Protein abundance in untreated human BEAS-2B bronchial epithelial cells (rows 1–358 of 2512)

BEAS-2B is a human bronchial epithelial cell line derived from normal airway epithelium and immortalised with an adenovirus-SV40 hybrid virus. It is widely used to model how inhaled toxicants affect airway cells. These untreated cells, grown in keratinocyte growth medium on coated dishes, served as controls in a cadmium exposure experiment and were analysed as whole-cell lysates.

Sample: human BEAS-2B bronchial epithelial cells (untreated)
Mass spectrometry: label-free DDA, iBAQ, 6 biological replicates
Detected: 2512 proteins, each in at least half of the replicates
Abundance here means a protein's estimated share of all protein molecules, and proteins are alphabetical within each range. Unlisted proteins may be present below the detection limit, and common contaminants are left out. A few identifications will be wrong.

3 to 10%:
ACTG1 (Actin, cytoplasmic 2); H2AC6/H2AC25/H2AC4 (Histone H2A type 1-C); H2BC12L/H2BC12 (Histone H2B type F-S); H2BC4/H2BC14/H2BC15/… (Histone H2B type 1-C/E/F/G/I); H3C15 (Histone H3.2); H4C1 (Histone H4).

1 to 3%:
ANXA2/ANXA2P2 (Annexin A2); ENO1 (Alpha-enolase); GAPDH (Glyceraldehyde-3-phosphate dehydrogenase); PPIA (Peptidyl-prolyl cis-trans isomerase A); PTMA (Prothymosin alpha); TUBA1B (Tubulin alpha-1B chain); VIM (Vimentin).

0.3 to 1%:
ACTB (Actin, cytoplasmic 1); CALM3/CALM2/CALM1 (Calmodulin-3); CFL1 (Cofilin-1); EEF1A1/EEF1A1P5/EEF1A2 (Elongation factor 1-alpha 1); H1-3 (Histone H1.3); H1-4 (Histone H1.4); H1-5 (Histone H1.5); H2AC14/H2AC12/H2AJ/… (Histone H2A type 1-J); HNRNPC (Heterogeneous nuclear ribonucleoproteins C1/C2); HSP90AB1 (Heat shock protein HSP 90-beta); HSPA5 (Endoplasmic reticulum chaperone BiP); HSPA8 (Heat shock cognate 71 kDa protein); LDHA (L-lactate dehydrogenase A chain).
LGALS1 (Galectin-1); MYL6 (Myosin light polypeptide 6); NPM1 (Nucleophosmin); PKM (Pyruvate kinase PKM); PRDX1 (Peroxiredoxin-1); RPL18 (Large ribosomal subunit protein eL18); RPLP2 (Large ribosomal subunit protein P2); RPS25 (Small ribosomal subunit protein eS25); RPS8 (Small ribosomal subunit protein eS8); RPSA (Small ribosomal subunit protein uS2); S100A11 (Protein S100-A11); S100A6 (Protein S100-A6); STMN1 (Stathmin).
SUMO2 (Small ubiquitin-related modifier 2); TAGLN2 (Transgelin-2); TPI1 (Triosephosphate isomerase); TUBB (Tubulin beta chain); TUBB4B (Tubulin beta-4B chain); YWHAZ (14-3-3 protein zeta/delta).

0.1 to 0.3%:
ALDOA (Fructose-bisphosphate aldolase A); ANXA1 (Annexin A1); ARHGDIA (Rho GDP-dissociation inhibitor 1); ATP5F1A (ATP synthase F(1) complex subunit alpha, mitochondrial); ATP5F1B (ATP synthase F(1) complex subunit beta, mitochondrial); CALR (Calreticulin); CBX3 (Chromobox protein homolog 3); CLIC1 (Chloride intracellular channel protein 1); DPYSL2 (Dihydropyrimidinase-related protein 2); EEF2 (Elongation factor 2); EIF4A1 (Eukaryotic initiation factor 4A-I); EIF5A/EIF5AL1 (Eukaryotic translation initiation factor 5A-1); H1-0 (Histone H1.0); H1-2 (Histone H1.2); H3-7 (Histone H3-7); HMGB1 (High mobility group protein B1); HNRNPA2B1 (Heterogeneous nuclear ribonucleoproteins A2/B1); HNRNPD (Heterogeneous nuclear ribonucleoprotein D0); HNRNPH1 (Heterogeneous nuclear ribonucleoprotein H); HNRNPK (Heterogeneous nuclear ribonucleoprotein K); HSP90AA1 (Heat shock protein HSP 90-alpha); HSP90B1 (Endoplasmin); HSPA1B/HSPA1A (Heat shock 70 kDa protein 1B); HSPB1 (Heat shock protein beta-1); HSPD1 (60 kDa heat shock protein, mitochondrial); KRT7 (Keratin, type II cytoskeletal 7); KRT8 (Keratin, type II cytoskeletal 8); LDHB (L-lactate dehydrogenase B chain).
LMNA (Prelamin-A/C); MAPK1IP1L (MAPK-interacting and spindle-stabilizing protein-like); MDH1 (Malate dehydrogenase, cytoplasmic); MIF (Macrophage migration inhibitory factor); MSN (Moesin); MT2A (Metallothionein-2); MYH9 (Myosin-9); MYL12A/MYL12B (Myosin regulatory light chain 12A); NACA (Nascent polypeptide-associated complex subunit alpha); NPC2 (NPC intracellular cholesterol transporter 2); P4HB (Protein disulfide-isomerase); PARK7 (Parkinson disease protein 7); PCBP1 (Poly(rC)-binding protein 1); PCNA (Proliferating cell nuclear antigen); PDIA3 (Protein disulfide-isomerase A3); PDIA6 (Protein disulfide-isomerase A6); PFN1 (Profilin-1); PGAM1 (Phosphoglycerate mutase 1); PGK1 (Phosphoglycerate kinase 1); PRDX6 (Peroxiredoxin-6); PRKCSH (Glucosidase 2 subunit beta); PTGES3 (Prostaglandin E synthase 3); PTMS (Parathymosin); RAN (GTP-binding nuclear protein Ran); RHOA (Transforming protein RhoA); RPL10A (Large ribosomal subunit protein uL1); RPL11 (Large ribosomal subunit protein uL5); RPL12 (Large ribosomal subunit protein uL11).
RPL13 (Large ribosomal subunit protein eL13); RPL13A (Large ribosomal subunit protein uL13); RPL14 (Large ribosomal subunit protein eL14); RPL19 (Large ribosomal subunit protein eL19); RPL21 (Large ribosomal subunit protein eL21); RPL22 (Large ribosomal subunit protein eL22); RPL23 (Large ribosomal subunit protein uL14); RPL23A (Large ribosomal subunit protein uL23); RPL24 (Large ribosomal subunit protein eL24); RPL26/RPL26L1 (Large ribosomal subunit protein uL24); RPL27A (Large ribosomal subunit protein uL15); RPL29 (Large ribosomal subunit protein eL29); RPL30 (Large ribosomal subunit protein eL30); RPL31 (Large ribosomal subunit protein eL31); RPL32 (Large ribosomal subunit protein eL32); RPL34 (Large ribosomal subunit protein eL34); RPL35 (Large ribosomal subunit protein uL29); RPL36 (Large ribosomal subunit protein eL36); RPL4 (Large ribosomal subunit protein uL4); RPL5 (Large ribosomal subunit protein uL18); RPL6 (Large ribosomal subunit protein eL6); RPL7 (Large ribosomal subunit protein uL30); RPL7A (Large ribosomal subunit protein eL8); RPL9 (Large ribosomal subunit protein uL6); RPLP0/RPLP0P6 (Large ribosomal subunit protein uL10); RPLP1 (Large ribosomal subunit protein P1); RPS11 (Small ribosomal subunit protein uS17); RPS12 (Small ribosomal subunit protein eS12).
RPS14 (Small ribosomal subunit protein uS11); RPS18 (Small ribosomal subunit protein uS13); RPS19 (Small ribosomal subunit protein eS19); RPS2 (Small ribosomal subunit protein uS5); RPS20 (Small ribosomal subunit protein uS10); RPS26/RPS26P11 (Small ribosomal subunit protein eS26); RPS27 (Small ribosomal subunit protein eS27); RPS27A/UBC (Ubiquitin-ribosomal protein eS31 fusion protein); RPS3 (Small ribosomal subunit protein uS3); RPS3A (Small ribosomal subunit protein eS1); RPS5 (Small ribosomal subunit protein uS7); RPS9 (Small ribosomal subunit protein uS4); SFN (14-3-3 protein sigma); SLC25A5 (ADP/ATP translocase 2); SNRPE (Small nuclear ribonucleoprotein E); SRP14 (Signal recognition particle 14 kDa protein); TALDO1 (Transaldolase); TKT (Transketolase); TMSB10 (Thymosin beta-10); TMSB4X (Thymosin beta-4); TPM3 (Tropomyosin 3); TUBB8 (Tubulin beta-8 chain); TXN (Thioredoxin); YWHAE (14-3-3 protein epsilon); YWHAQ (14-3-3 protein theta).

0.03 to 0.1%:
ACAT2 (Acetyl-CoA acetyltransferase, cytosolic); ACLY (ATP-citrate synthase); ACTN4 (Alpha-actinin-4); ACTR2 (Actin-related protein 2); AK2 (Adenylate kinase 2, mitochondrial); ALYREF (THO complex subunit 4); ANP32A (Acidic leucine-rich nuclear phosphoprotein 32 family member A); ANP32E (Acidic leucine-rich nuclear phosphoprotein 32 family member E); ANXA5 (Annexin A5); ANXA6 (Annexin A6); ARF1/ARF3 (ADP-ribosylation factor 1); ATP1A1 (Sodium/potassium-transporting ATPase subunit alpha-1); ATP5PO (ATP synthase peripheral stalk subunit OSCP, mitochondrial); BAX (Apoptosis regulator BAX); CAP1 (Adenylyl cyclase-associated protein 1); CAPG (Macrophage-capping protein); CAPZA1 (F-actin-capping protein subunit alpha-1); CAPZB (F-actin-capping protein subunit beta); CAVIN1 (Caveolae-associated protein 1); CCT2 (T-complex protein 1 subunit beta); CCT3 (T-complex protein 1 subunit gamma); CCT4 (T-complex protein 1 subunit delta); CCT6A (T-complex protein 1 subunit zeta); CCT7 (T-complex protein 1 subunit eta).
CCT8 (T-complex protein 1 subunit theta); CD59 (CD59 glycoprotein); CD9 (CD9 antigen); CDC42 (Cell division control protein 42 homolog); CFL2 (Cofilin-2); CHMP5 (Charged multivesicular body protein 5); CKB (Creatine kinase B-type); CLTA (Clathrin light chain A); CLTC (Clathrin heavy chain 1); CMPK1 (UMP-CMP kinase); CNN3 (Calponin-3); CSTB (Cystatin-B); CTCF (Transcriptional repressor CTCF); CTSB (Cathepsin B); CTSD (Cathepsin D); CUTA (Protein CutA); CYB5A (Cytochrome b5); CYCS (Cytochrome c); DBI (Acyl-CoA-binding protein); DBNL (Drebrin-like protein); DDX39B (Spliceosome RNA helicase DDX39B); DSTN (Destrin); DYNLRB1/DYNLRB2 (Dynein light chain roadblock-type 1); EEF1B2 (Elongation factor 1-beta).
EEF1D (Elongation factor 1-delta); EEF1G (Elongation factor 1-gamma); EIF6 (Eukaryotic translation initiation factor 6); ELOC (Elongin-C); ERH (Enhancer of rudimentary homolog); ERP29 (Endoplasmic reticulum resident protein 29); EZR (Ezrin); FASN (Fatty acid synthase); FAU (Ubiquitin-like FUBI-ribosomal protein eS30 fusion protein); FKBP1A (Peptidyl-prolyl cis-trans isomerase FKBP1A); FLNA (Filamin-A); GLO1 (Lactoylglutathione lyase); GNAI2 (Guanine nucleotide-binding protein G(i) subunit alpha-2); GNB1 (Guanine nucleotide-binding protein G(I)/G(S)/G(T) subunit beta-1); GNB2 (Guanine nucleotide-binding protein G(I)/G(S)/G(T) subunit beta-2); GNG12 (Guanine nucleotide-binding protein G(I)/G(S)/G(O) subunit gamma-12); GPI (Glucose-6-phosphate isomerase); GSTP1 (Glutathione S-transferase P); H1-10 (Histone H1.10); H2AC21 (Histone H2A type 2-B); H2AZ2/H2AZ1 (Histone H2A.V); H2BC11 (Histone H2B type 1-J); H2BC21/H2BC3/H2BC17/… (Histone H2B type 2-E); HMGA1 (High mobility group protein HMG-I/HMG-Y).
HMGB2 (High mobility group protein B2); HMGB3 (High mobility group protein B3); HMGCS1 (Hydroxymethylglutaryl-CoA synthase, cytoplasmic); HNRNPA1/HNRNPA1L3 (Heterogeneous nuclear ribonucleoprotein A1); HNRNPAB (Heterogeneous nuclear ribonucleoprotein A/B); HNRNPF (Heterogeneous nuclear ribonucleoprotein F); HNRNPL (Heterogeneous nuclear ribonucleoprotein L); HNRNPM (Heterogeneous nuclear ribonucleoprotein M); HNRNPR (Heterogeneous nuclear ribonucleoprotein R); HNRNPU (Heterogeneous nuclear ribonucleoprotein U); HSD17B10 (3-hydroxyacyl-CoA dehydrogenase type-2); HSPA9 (Stress-70 protein, mitochondrial); IMPDH2 (Inosine-5'-monophosphate dehydrogenase 2); ITGB1 (Integrin beta-1); JPT1 (Jupiter microtubule associated homolog 1); KHSRP (Far upstream element-binding protein 2); KPNA2 (Importin subunit alpha-1); KPNB1 (Importin subunit beta-1); KRT18 (Keratin, type I cytoskeletal 18); LAMTOR1 (Ragulator complex protein LAMTOR1); LASP1 (LIM and SH3 domain protein 1); LGALS3 (Galectin-3); LMNB1 (Lamin-B1); LRRC59 (Leucine-rich repeat-containing protein 59).
LSM5 (U6 snRNA-associated Sm-like protein LSm5); MACROH2A1 (Core histone macro-H2A.1); MARCKS (Myristoylated alanine-rich C-kinase substrate); MDH2 (Malate dehydrogenase, mitochondrial); MT-CO2 (Cytochrome c oxidase subunit 2); NAP1L1 (Nucleosome assembly protein 1-like 1); NAP1L4 (Nucleosome assembly protein 1-like 4); NCL (Nucleolin); NEDD8 (Ubiquitin-like protein NEDD8); NME1-NME2 (Nucleoside diphosphate kinase); NME2 (Nucleoside diphosphate kinase B); NONO (Non-POU domain-containing octamer-binding protein); PAICS (Bifunctional phosphoribosylaminoimidazole carboxylase/phosphoribosylaminoimidazole succinocarboxamide synthetase); PCBP2 (Poly(rC)-binding protein 2); PDCD5 (Programmed cell death protein 5); PDIA4 (Protein disulfide-isomerase A4); PDLIM1 (PDZ and LIM domain protein 1); PEBP1 (Phosphatidylethanolamine-binding protein 1); PGD (6-phosphogluconate dehydrogenase, decarboxylating); PHB1 (Prohibitin 1); PHGDH (D-3-phosphoglycerate dehydrogenase); PLEC (Plectin); PPIB (Peptidyl-prolyl cis-trans isomerase B); PRDX2 (Peroxiredoxin-2).
PRDX3 (Thioredoxin-dependent peroxide reductase, mitochondrial); PSAP (Prosaposin); PSMA1 (Proteasome subunit alpha type-1); PSMA4 (Proteasome subunit alpha type-4); PSMA5 (Proteasome subunit alpha type-5); PSMA6 (Proteasome subunit alpha type-6); PSMA7 (Proteasome subunit alpha type-7); PSMB6 (Proteasome subunit beta type-6); PSMC6 (26S proteasome regulatory subunit 10B); PSME3 (Proteasome activator complex subunit 3); PTBP1 (Polypyrimidine tract-binding protein 1); RAB1A (Ras-related protein Rab-1A); RAB1B/RAB1C (Ras-related protein Rab-1B); RAB5C (Ras-related protein Rab-5C); RAB6A/RAB6B (Ras-related protein Rab-6A); RAB7A (Ras-related protein Rab-7a); RAC1/RAC3/RAC2 (Ras-related C3 botulinum toxin substrate 1); RACK1 (Small ribosomal subunit protein RACK1); RANBP1 (Ran-specific GTPase-activating protein); RNH1 (Ribonuclease inhibitor); RPL10 (Large ribosomal subunit protein uL16); RPL15 (Large ribosomal subunit protein eL15); RPL17 (Large ribosomal subunit protein uL22); RPL18A (Large ribosomal subunit protein eL20).
RPL27 (Large ribosomal subunit protein eL27); RPL28 (Large ribosomal subunit protein eL28); RPL3 (Large ribosomal subunit protein uL3); RPL36A (Large ribosomal subunit protein eL42); RPL36AL/RPL36A (Ribosomal protein eL42-like); RPL37A (Large ribosomal subunit protein eL43); RPL8 (Large ribosomal subunit protein uL2); RPN1 (Dolichyl-diphosphooligosaccharide--protein glycosyltransferase subunit 1); RPS13 (Small ribosomal subunit protein uS15); RPS15A (Small ribosomal subunit protein uS8); RPS16 (Small ribosomal subunit protein uS9); RPS17 (Small ribosomal subunit protein eS17); RPS21 (Small ribosomal subunit protein eS21); RPS23 (Small ribosomal subunit protein uS12); RPS24 (Small ribosomal subunit protein eS24); RPS4X (Small ribosomal subunit protein eS4, X isoform); RPS6 (Small ribosomal subunit protein eS6); RPS7 (Small ribosomal subunit protein eS7); RUVBL2 (RuvB-like 2); S100A10 (Protein S100-A10); SARNP (SAP domain-containing ribonucleoprotein); SDCBP (Syntenin-1); SEC22B (Vesicle-trafficking protein SEC22b); SERBP1 (SERPINE1 mRNA-binding protein 1).
SERPINH1 (Serpin H1); SET/SETSIP (Protein SET); SFPQ (Splicing factor, proline- and glutamine-rich); SH3BGRL3 (SH3 domain-binding glutamic acid-rich-like protein 3); SLC25A3 (Solute carrier family 25 member 3); SNRPD1 (Small nuclear ribonucleoprotein Sm D1); SNRPD2 (Small nuclear ribonucleoprotein Sm D2); SNRPD3 (Small nuclear ribonucleoprotein Sm D3); SNRPF (Small nuclear ribonucleoprotein F); SNRPG/SNRPGP15 (Small nuclear ribonucleoprotein G); SOD1 (Superoxide dismutase [Cu-Zn]); SRSF1 (Serine/arginine-rich splicing factor 1); SRSF2 (Serine/arginine-rich splicing factor 2); SRSF3 (Serine/arginine-rich splicing factor 3); SSR3 (Translocon-associated protein subunit gamma); ST13/ST13P4/ST13P5 (Hsc70-interacting protein); STIP1 (Stress-induced-phosphoprotein 1); STOM (Stomatin); TBCA (Tubulin-specific chaperone A); TCP1 (T-complex protein 1 subunit alpha); TLN1 (Talin-1); TMED10 (Transmembrane emp24 domain-containing protein 10); TPM4 (Tropomyosin alpha-4 chain); TPT1 (Translationally-controlled tumor protein).
TUBB6 (Tubulin beta-6 chain); UBA1 (Ubiquitin-like modifier-activating enzyme 1); UCHL1 (Ubiquitin carboxyl-terminal hydrolase isozyme L1); UQCRH (Cytochrome b-c1 complex subunit 6, mitochondrial); VAMP3 (Vesicle-associated membrane protein 3); VCP (Transitional endoplasmic reticulum ATPase); VDAC1 (Non-selective voltage-gated ion channel VDAC1); VDAC2 (Non-selective voltage-gated ion channel VDAC2); XRCC6 (X-ray repair cross-complementing protein 6); YWHAB (14-3-3 protein beta/alpha); YWHAG (14-3-3 protein gamma); YWHAH (14-3-3 protein eta).

The most abundant proteins are core histones, cytoplasmic actin, annexin A2, glycolytic enzymes such as alpha-enolase and GAPDH, and vimentin, a typical profile for a proliferating cultured cell line. Vimentin and galectin-1 rank high, which fits the partly mesenchymal character that BEAS-2B cells show in culture. Values are each protein's percentage share of the total measured protein, not absolute amounts.